Malignant T-cell-amplified sequence 1 (mcts1) in Xenopus tropicalis [Q6DER1]

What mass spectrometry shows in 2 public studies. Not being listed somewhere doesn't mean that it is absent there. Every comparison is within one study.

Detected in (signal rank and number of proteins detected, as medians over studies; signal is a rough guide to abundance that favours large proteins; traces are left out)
embryo | no. 700 of 1900 (1 study)
toe tip | no. 1100 of 2300 (1 study)
back skin | no. 1300 of 2100 (1 study)